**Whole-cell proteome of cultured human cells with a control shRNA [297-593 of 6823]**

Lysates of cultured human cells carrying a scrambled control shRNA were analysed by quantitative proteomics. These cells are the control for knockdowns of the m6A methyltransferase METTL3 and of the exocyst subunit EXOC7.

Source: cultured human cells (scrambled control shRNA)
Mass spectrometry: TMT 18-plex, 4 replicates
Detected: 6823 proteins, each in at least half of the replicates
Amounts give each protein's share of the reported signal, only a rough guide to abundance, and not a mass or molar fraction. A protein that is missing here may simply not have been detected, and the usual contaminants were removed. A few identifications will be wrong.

| Rank | Gene | Protein name | Abundance (ppm) |
| --- | --- | --- | --- |
| 297 | TAGLN2 | Transgelin-2 | 560 |
| 298 | CAD | Multifunctional protein CAD | 560 |
| 299 | PABPC3 | Polyadenylate-binding protein 3 | 560 |
| 300 | MYH11 | Myosin-11 | 560 |
| 301 | HMGB2 | High mobility group protein B2 | 560 |
| 302 | FH | Fumarate hydratase, mitochondrial | 550 |
| 303 | PAICS | Bifunctional phosphoribosylaminoimidazole carboxylase/phosphoribosylaminoimidazole succinocarboxamide synthetase | 550 |
| 304 | IPO7 | Importin-7 | 550 |
| 305 | ACADVL | Very long-chain specific acyl-CoA dehydrogenase, mitochondrial | 550 |
| 306 | RAN | GTP-binding nuclear protein Ran | 550 |
| 307 | PC | Pyruvate carboxylase, mitochondrial | 550 |
| 308 | TNPO1 | Transportin-1 | 540 |
| 309 | PCBP1 | Poly(rC)-binding protein 1 | 540 |
| 310 | EIF3F | Eukaryotic translation initiation factor 3 subunit F | 530 |
| 311 | IARS1 | Isoleucine--tRNA ligase, cytoplasmic | 530 |
| 312 | MACF1 | Microtubule-actin cross-linking factor 1, isoforms 1/2/3/4/5 | 520 |
| 313 | SYNCRIP | Heterogeneous nuclear ribonucleoprotein Q | 520 |
| 314 | BANF1 | Barrier-to-autointegration factor | 520 |
| 315 | RNH1 | Ribonuclease inhibitor | 510 |
| 316 | CAPZB | F-actin-capping protein subunit beta | 510 |
| 317 | PSMC3 | 26S proteasome regulatory subunit 6A | 510 |
| 318 | RPL23 | Large ribosomal subunit protein uL14 | 510 |
| 319 | DPYSL2 | Dihydropyrimidinase-related protein 2 | 510 |
| 320 | RPS13 | Small ribosomal subunit protein uS15 | 510 |
| 321 | LASP1 | LIM and SH3 domain protein 1 | 500 |
| 322 | DNM2 | Dynamin-2 | 500 |
| 323 | ANP32B | Acidic leucine-rich nuclear phosphoprotein 32 family member B | 500 |
| 324 | LAP3 | Cytosol aminopeptidase | 500 |
| 325 | LTA4H | Leukotriene A-4 hydrolase | 500 |
| 326 | ACTR3 | Actin-related protein 3 | 500 |
| 327 | PPP2CA | Serine/threonine-protein phosphatase 2A catalytic subunit alpha isoform | 500 |
| 328 | CAPZA1 | F-actin-capping protein subunit alpha-1 | 500 |
| 329 | CBR1 | Carbonyl reductase [NADPH] 1 | 490 |
| 330 | IPO5 | Importin-5 | 490 |
| 331 | RPL8 | Large ribosomal subunit protein uL2 | 490 |
| 332 | HSPB1 | Heat shock protein beta-1 | 490 |
| 333 | PGD | 6-phosphogluconate dehydrogenase, decarboxylating | 490 |
| 334 | PSMC6 | 26S proteasome regulatory subunit 10B | 490 |
| 335 | RPS18 | Small ribosomal subunit protein uS13 | 490 |
| 336 | PSMC5 | 26S proteasome regulatory subunit 8 | 490 |
| 337 | PPP2CB | Serine/threonine-protein phosphatase 2A catalytic subunit beta isoform | 480 |
| 338 | PTPN1 | Tyrosine-protein phosphatase non-receptor type 1 | 480 |
| 339 | TPP2 | Tripeptidyl-peptidase 2 | 480 |
| 340 | KRT19 | Keratin, type I cytoskeletal 19 | 480 |
| 341 | PSMD11 | 26S proteasome non-ATPase regulatory subunit 11 | 470 |
| 342 | RPS10 | Small ribosomal subunit protein eS10 | 470 |
| 343 | AGPS | Alkyldihydroxyacetonephosphate synthase, peroxisomal | 470 |
| 344 | DHX9 | ATP-dependent RNA helicase A | 470 |
| 345 | RPSA | Small ribosomal subunit protein uS2 | 470 |
| 346 | RPL12 | Large ribosomal subunit protein uL11 | 470 |
| 347 | LETM1 | Mitochondrial proton/calcium exchanger protein | 470 |
| 348 | ADK | Adenosine kinase | 470 |
| 349 | ACTN3 | Alpha-actinin-3 | 460 |
| 350 | PSMD1 | 26S proteasome non-ATPase regulatory subunit 1 | 460 |
| 351 | PPP1CA | Serine/threonine-protein phosphatase PP1-alpha catalytic subunit | 460 |
| 352 | ITGA2 | Integrin alpha-2 | 460 |
| 353 | HNRNPL | Heterogeneous nuclear ribonucleoprotein L | 460 |
| 354 | GART | Trifunctional purine biosynthetic protein adenosine-3 | 460 |
| 355 | YARS1 | Tyrosine--tRNA ligase, cytoplasmic | 460 |
| 356 | RHOA | Transforming protein RhoA | 450 |
| 357 | CAPG | Macrophage-capping protein | 450 |
| 358 | RPS28 | Small ribosomal subunit protein eS28 | 450 |
| 359 | DDX17 | Probable ATP-dependent RNA helicase DDX17 | 450 |
| 360 | APEX1 | DNA repair nuclease/redox regulator APEX1 | 450 |
| 361 | CFL2 | Cofilin-2 | 450 |
| 362 | RPS24 | Small ribosomal subunit protein eS24 | 450 |
| 363 | RPL5 | Large ribosomal subunit protein uL18 | 450 |
| 364 | APMAP | Adipocyte plasma membrane-associated protein | 450 |
| 365 | HINT1 | Adenosine 5'-monophosphoramidase HINT1 | 440 |
| 366 | NPEPPS | Puromycin-sensitive aminopeptidase | 440 |
| 367 | PFDN2 | Prefoldin subunit 2 | 440 |
| 368 | NUCKS1 | Nuclear ubiquitous casein and cyclin-dependent kinase substrate 1 | 440 |
| 369 | DSTN | Destrin | 440 |
| 370 | RAB14 | Ras-related protein Rab-14 | 440 |
| 371 | PSMA2 | Proteasome subunit alpha type-2 | 440 |
| 372 | VAT1 | Synaptic vesicle membrane protein VAT-1 homolog | 440 |
| 373 | WARS1 | Tryptophan--tRNA ligase, cytoplasmic | 440 |
| 374 | STRAP | Serine-threonine kinase receptor-associated protein | 430 |
| 375 | NSDHL | Sterol-4-alpha-carboxylate 3-dehydrogenase, decarboxylating | 430 |
| 376 | RPL17 | Large ribosomal subunit protein uL22 | 430 |
| 377 | VDAC2 | Non-selective voltage-gated ion channel VDAC2 | 430 |
| 378 | CAPN1 | Calpain-1 catalytic subunit | 430 |
| 379 | EIF3G | Eukaryotic translation initiation factor 3 subunit G | 430 |
| 380 | ANXA4 | Annexin A4 | 430 |
| 381 | SNRNP200 | U5 small nuclear ribonucleoprotein 200 kDa helicase | 430 |
| 382 | PSMD3 | 26S proteasome non-ATPase regulatory subunit 3 | 430 |
| 383 | FSCN1 | Fascin | 430 |
| 384 | PRPF8 | Pre-mRNA-processing-splicing factor 8 | 430 |
| 385 | PTPN11 | Tyrosine-protein phosphatase non-receptor type 11 | 420 |
| 386 | FERMT2 | Fermitin family homolog 2 | 420 |
| 387 | TPT1 | Translationally-controlled tumor protein | 420 |
| 388 | QARS1 | Glutamine--tRNA ligase | 420 |
| 389 | EIF2S3 | Eukaryotic translation initiation factor 2 subunit 3 | 420 |
| 390 | NUDC | Nuclear migration protein nudC | 420 |
| 391 | PSMC2 | 26S proteasome regulatory subunit 7 | 420 |
| 392 | ACTR2 | Actin-related protein 2 | 420 |
| 393 | LRRC59 | Leucine-rich repeat-containing protein 59 | 420 |
| 394 | TPR | Nucleoprotein TPR | 420 |
| 395 | NARS1 | Asparagine--tRNA ligase, cytoplasmic | 420 |
| 396 | RPL6 | Large ribosomal subunit protein eL6 | 420 |
| 397 | DDOST | Dolichyl-diphosphooligosaccharide--protein glycosyltransferase 48 kDa subunit | 410 |
| 398 | DLD | Dihydrolipoyl dehydrogenase, mitochondrial | 410 |
| 399 | GRPEL1 | GrpE protein homolog 1, mitochondrial | 410 |
| 400 | CDC37 | Hsp90 co-chaperone Cdc37 | 410 |
| 401 | NONO | Non-POU domain-containing octamer-binding protein | 410 |
| 402 | USP14 | Ubiquitin carboxyl-terminal hydrolase 14 | 410 |
| 403 | XPO1 | Exportin-1 | 410 |
| 404 | ETFB | Electron transfer flavoprotein subunit beta | 400 |
| 405 | UBE2V1 | Ubiquitin-conjugating enzyme E2 variant 1 | 400 |
| 406 | EIF3D | Eukaryotic translation initiation factor 3 subunit D | 400 |
| 407 | HSPA4L | Heat shock 70 kDa protein 4L | 400 |
| 408 | IGF2R | Cation-independent mannose-6-phosphate receptor | 400 |
| 409 | RAB11B | Ras-related protein Rab-11B | 400 |
| 410 | HNRNPH1 | Heterogeneous nuclear ribonucleoprotein H | 400 |
| 411 | PSMC4 | 26S proteasome regulatory subunit 6B | 400 |
| 412 | KARS1 | Lysine--tRNA ligase | 400 |
| 413 | RPS12 | Small ribosomal subunit protein eS12 | 390 |
| 414 | SLC3A2 | Amino acid transporter heavy chain SLC3A2 | 390 |
| 415 | SOD2 | Superoxide dismutase [Mn], mitochondrial | 390 |
| 416 | TOMM70 | Mitochondrial import receptor subunit TOM70 | 390 |
| 417 | RANBP1 | Ran-specific GTPase-activating protein | 390 |
| 418 | ARPC2 | Actin-related protein 2/3 complex subunit 2 | 390 |
| 419 | RPS5 | Small ribosomal subunit protein uS7 | 390 |
| 420 | PCMT1 | Protein-L-isoaspartate(D-aspartate) O-methyltransferase | 390 |
| 421 | ACADM | Medium-chain specific acyl-CoA dehydrogenase, mitochondrial | 390 |
| 422 | PTGES3 | Prostaglandin E synthase 3 | 390 |
| 423 | RPL3 | Large ribosomal subunit protein uL3 | 390 |
| 424 | EEA1 | Early endosome antigen 1 | 390 |
| 425 | PSME2 | Proteasome activator complex subunit 2 | 390 |
| 426 | PSMD12 | 26S proteasome non-ATPase regulatory subunit 12 | 380 |
| 427 | FEN1 | Flap endonuclease 1 | 380 |
| 428 | PLS1 | Plastin-1 | 380 |
| 429 | BZW1 | eIF5-mimic protein 2 | 380 |
| 430 | FKBP4 | Peptidyl-prolyl cis-trans isomerase FKBP4 | 380 |
| 431 | PCBP2 | Poly(rC)-binding protein 2 | 380 |
| 432 | ETFA | Electron transfer flavoprotein subunit alpha, mitochondrial | 370 |
| 433 | CPNE1 | Copine-1 | 370 |
| 434 | PHB1 | Prohibitin 1 | 370 |
| 435 | FUBP3 | Far upstream element-binding protein 3 | 370 |
| 436 | ITGA3 | Integrin alpha-3 | 370 |
| 437 | NSF | Vesicle-fusing ATPase | 370 |
| 438 | MAT2A | S-adenosylmethionine synthase isoform type-2 | 370 |
| 439 | CAT | Catalase | 370 |
| 440 | PRDX5 | Peroxiredoxin-5, mitochondrial | 370 |
| 441 | MVP | Major vault protein | 370 |
| 442 | PSMA4 | Proteasome subunit alpha type-4 | 370 |
| 443 | SMC2 | Structural maintenance of chromosomes protein 2 | 370 |
| 444 | AHSA1 | Activator of 90 kDa heat shock protein ATPase homolog 1 | 370 |
| 445 | CNP | 2',3'-cyclic-nucleotide 3'-phosphodiesterase | 360 |
| 446 | NAA15 | N-alpha-acetyltransferase 15, NatA auxiliary subunit | 360 |
| 447 | TNPO2 | Transportin-2 | 360 |
| 448 | GSN | Gelsolin | 360 |
| 449 | SERPINB6 | Serpin B6 | 360 |
| 450 | PHB2 | Prohibitin-2 | 360 |
| 451 | SSB | Lupus La protein | 360 |
| 452 | CKAP4 | Cytoskeleton-associated protein 4 | 360 |
| 453 | RAC2 | Ras-related C3 botulinum toxin substrate 2 | 360 |
| 454 | RNPEP | Aminopeptidase B | 360 |
| 455 | ESYT1 | Extended synaptotagmin-1 | 350 |
| 456 | ALDH2 | Aldehyde dehydrogenase, mitochondrial | 350 |
| 457 | CAVIN1 | Caveolae-associated protein 1 | 350 |
| 458 | ECHS1 | Enoyl-CoA hydratase, mitochondrial | 350 |
| 459 | SET | Protein SET | 350 |
| 460 | UBE2V2 | Ubiquitin-conjugating enzyme E2 variant 2 | 350 |
| 461 | LGALS3 | Galectin-3 | 350 |
| 462 | EIF4G2 | Eukaryotic translation initiation factor 4 gamma 2 | 350 |
| 463 | CDK1 | Cyclin-dependent kinase 1 | 350 |
| 464 | PFKL | ATP-dependent 6-phosphofructokinase, liver type | 350 |
| 465 | RPS25 | Small ribosomal subunit protein eS25 | 350 |
| 466 | MYL9 | Myosin regulatory light polypeptide 9 | 350 |
| 467 | EIF3I | Eukaryotic translation initiation factor 3 subunit I | 350 |
| 468 | TMED10 | Transmembrane emp24 domain-containing protein 10 | 350 |
| 469 | CNDP2 | Cytosolic non-specific dipeptidase | 350 |
| 470 | EIF3H | Eukaryotic translation initiation factor 3 subunit H | 350 |
| 471 | RPLP0 | Large ribosomal subunit protein uL10 | 350 |
| 472 | G3BP1 | Ras GTPase-activating protein-binding protein 1 | 340 |
| 473 | EIF5B | Eukaryotic translation initiation factor 5B | 340 |
| 474 | DTYMK | Thymidylate kinase | 340 |
| 475 | HNRNPR | Heterogeneous nuclear ribonucleoprotein R | 340 |
| 476 | RAB11A | Ras-related protein Rab-11A | 340 |
| 477 | GOT1 | Aspartate aminotransferase, cytoplasmic | 340 |
| 478 | NUDCD1 | NudC domain-containing protein 1 | 340 |
| 479 | LMAN2 | Vesicular integral-membrane protein VIP36 | 340 |
| 480 | RPS4X | Small ribosomal subunit protein eS4, X isoform | 340 |
| 481 | CKAP5 | Cytoskeleton-associated protein 5 | 330 |
| 482 | SFPQ | Splicing factor, proline- and glutamine-rich | 330 |
| 483 | RPL19 | Large ribosomal subunit protein eL19 | 330 |
| 484 | RPS9 | Small ribosomal subunit protein uS4 | 330 |
| 485 | TPD52L2 | Tumor protein D54 | 330 |
| 486 | RBBP7 | Histone-binding protein RBBP7 | 330 |
| 487 | RAB6A | Ras-related protein Rab-6A | 330 |
| 488 | CDC42 | Cell division control protein 42 homolog | 330 |
| 489 | NIBAN2 | Protein Niban 2 | 330 |
| 490 | RPL24 | Large ribosomal subunit protein eL24 | 330 |
| 491 | PPIF | Peptidyl-prolyl cis-trans isomerase F, mitochondrial | 330 |
| 492 | CTTN | Src substrate cortactin | 330 |
| 493 | RBMX | RNA-binding motif protein, X chromosome | 320 |
| 494 | DDAH2 | Putative hydrolase DDAH2 | 320 |
| 495 | UPF1 | Regulator of nonsense transcripts 1 | 320 |
| 496 | SMC3 | Structural maintenance of chromosomes protein 3 | 320 |
| 497 | HNRNPCL1 | Heterogeneous nuclear ribonucleoprotein C-like 1 | 320 |
| 498 | ADH5 | Alcohol dehydrogenase class-3 | 320 |
| 499 | EIF2S2 | Eukaryotic translation initiation factor 2 subunit 2 | 320 |
| 500 | PPA2 | Inorganic pyrophosphatase 2, mitochondrial | 320 |
| 501 | RALA | Ras-related protein Ral-A | 320 |
| 502 | RCC2 | Protein RCC2 | 320 |
| 503 | PLIN3 | Perilipin-3 | 320 |
| 504 | EFTUD2 | 116 kDa U5 small nuclear ribonucleoprotein component | 320 |
| 505 | KLC1 | Kinesin light chain 1 | 320 |
| 506 | RCN1 | Reticulocalbin-1 | 320 |
| 507 | IDH3A | Isocitrate dehydrogenase [NAD] subunit alpha, mitochondrial | 320 |
| 508 | SEPTIN9 | Septin-9 | 320 |
| 509 | GDI1 | Rab GDP dissociation inhibitor alpha | 310 |
| 510 | SMC4 | Structural maintenance of chromosomes protein 4 | 310 |
| 511 | ERP44 | Endoplasmic reticulum resident protein 44 | 310 |
| 512 | ERP29 | Endoplasmic reticulum resident protein 29 | 310 |
| 513 | SF3B3 | Splicing factor 3B subunit 3 | 310 |
| 514 | VBP1 | Prefoldin subunit 3 | 310 |
| 515 | NSUN2 | RNA cytosine C(5)-methyltransferase NSUN2 | 310 |
| 516 | PSMD13 | 26S proteasome non-ATPase regulatory subunit 13 | 310 |
| 517 | NT5E | 5'-nucleotidase | 310 |
| 518 | PAFAH1B1 | Platelet-activating factor acetylhydrolase IB subunit beta | 310 |
| 519 | GLRX3 | Glutaredoxin-3 | 310 |
| 520 | PDHA1 | Pyruvate dehydrogenase E1 component subunit alpha, somatic form, mitochondrial | 310 |
| 521 | AP2B1 | AP-2 complex subunit beta | 310 |
| 522 | FUS | RNA-binding protein FUS | 310 |
| 523 | CYRIB | CYFIP-related Rac1 interactor B | 310 |
| 524 | SOD1 | Superoxide dismutase [Cu-Zn] | 310 |
| 525 | RBBP4 | Histone-binding protein RBBP4 | 310 |
| 526 | RPL23A | Large ribosomal subunit protein uL23 | 300 |
| 527 | AK2 | Adenylate kinase 2, mitochondrial | 300 |
| 528 | CNN3 | Calponin-3 | 300 |
| 529 | DDX3X | ATP-dependent RNA helicase DDX3X | 300 |
| 530 | PPP1CB | Serine/threonine-protein phosphatase PP1-beta catalytic subunit | 300 |
| 531 | H1-4 | Histone H1.4 | 300 |
| 532 | CLIC4 | Chloride intracellular channel protein 4 | 300 |
| 533 | TOMM34 | Mitochondrial import receptor subunit TOM34 | 300 |
| 534 | H2AC21 | Histone H2A type 2-B | 300 |
| 535 | PSPC1 | Paraspeckle component 1 | 300 |
| 536 | DDAH1 | N(G),N(G)-dimethylarginine dimethylaminohydrolase 1 | 300 |
| 537 | TCOF1 | Treacle protein | 300 |
| 538 | DIAPH1 | Protein diaphanous homolog 1 | 300 |
| 539 | RPL13 | Large ribosomal subunit protein eL13 | 300 |
| 540 | DDX1 | ATP-dependent RNA helicase DDX1 | 300 |
| 541 | HM13 | Signal peptide peptidase | 300 |
| 542 | RPL10A | Large ribosomal subunit protein uL1 | 300 |
| 543 | RPS2 | Small ribosomal subunit protein uS5 | 300 |
| 544 | IARS2 | Isoleucine--tRNA ligase, mitochondrial | 300 |
| 545 | ILF2 | Interleukin enhancer-binding factor 2 | 300 |
| 546 | PGAM4 | Probable phosphoglycerate mutase 4 | 300 |
| 547 | ACAT1 | Acetyl-CoA acetyltransferase, mitochondrial | 300 |
| 548 | TRIM25 | E3 ubiquitin/ISG15 ligase TRIM25 | 300 |
| 549 | RAB5C | Ras-related protein Rab-5C | 300 |
| 550 | VAPA | Vesicle-associated membrane protein-associated protein A | 290 |
| 551 | LMNB1 | Lamin-B1 | 290 |
| 552 | CPNE3 | Copine-3 | 290 |
| 553 | METAP2 | Methionine aminopeptidase 2 | 290 |
| 554 | EIF3E | Eukaryotic translation initiation factor 3 subunit E | 290 |
| 555 | SNX6 | Sorting nexin-6 | 290 |
| 556 | RPL31 | Large ribosomal subunit protein eL31 | 290 |
| 557 | HLA-A | HLA class I histocompatibility antigen, A alpha chain | 290 |
| 558 | RPL7A | Large ribosomal subunit protein eL8 | 290 |
| 559 | SBDS | Ribosome maturation protein SBDS | 290 |
| 560 | COPG1 | Coatomer subunit gamma-1 | 290 |
| 561 | RAC1 | Ras-related C3 botulinum toxin substrate 1 | 290 |
| 562 | ENO3 | Beta-enolase | 290 |
| 563 | AKR1B1 | Aldo-keto reductase family 1 member B1 | 290 |
| 564 | RPS29 | Small ribosomal subunit protein uS14 | 290 |
| 565 | PTBP1 | Polypyrimidine tract-binding protein 1 | 280 |
| 566 | HNRNPH2 | Heterogeneous nuclear ribonucleoprotein H2 | 280 |
| 567 | AARS1 | Alanine--tRNA ligase, cytoplasmic | 280 |
| 568 | LMAN1 | Protein ERGIC-53 | 280 |
| 569 | SEPTIN7 | Septin-7 | 280 |
| 570 | TRIP10 | Cdc42-interacting protein 4 | 280 |
| 571 | VDAC1 | Non-selective voltage-gated ion channel VDAC1 | 280 |
| 572 | HNRNPDL | Heterogeneous nuclear ribonucleoprotein D-like | 280 |
| 573 | H4C1 | Histone H4 | 280 |
| 574 | RTCB | RNA-splicing ligase RtcB homolog | 280 |
| 575 | PGM1 | Phosphoglucomutase-1 | 280 |
| 576 | GSPT1 | Eukaryotic peptide chain release factor GTP-binding subunit ERF3A | 280 |
| 577 | ARCN1 | Coatomer subunit delta | 280 |
| 578 | HGS | Hepatocyte growth factor-regulated tyrosine kinase substrate | 280 |
| 579 | RPS6 | Small ribosomal subunit protein eS6 | 280 |
| 580 | PSMB2 | Proteasome subunit beta type-2 | 280 |
| 581 | PAK2 | Serine/threonine-protein kinase PAK 2 | 280 |
| 582 | HSD17B10 | 3-hydroxyacyl-CoA dehydrogenase type-2 | 280 |
| 583 | EIF2S1 | Eukaryotic translation initiation factor 2 subunit 1 | 280 |
| 584 | PDIA6 | Protein disulfide-isomerase A6 | 270 |
| 585 | ALDH1B1 | Aldehyde dehydrogenase X, mitochondrial | 270 |
| 586 | VPS35 | Vacuolar protein sorting-associated protein 35 | 270 |
| 587 | TXNDC5 | Thioredoxin domain-containing protein 5 | 270 |
| 588 | ACSL3 | Fatty acid CoA ligase Acsl3 | 270 |
| 589 | H1-2 | Histone H1.2 | 270 |
| 590 | OXSR1 | Serine/threonine-protein kinase OSR1 | 270 |
| 591 | NUDT5 | ADP-sugar pyrophosphatase | 270 |
| 592 | AKR1C3 | Aldo-keto reductase family 1 member C3 | 270 |
| 593 | PPP5C | Serine/threonine-protein phosphatase 5 | 270 |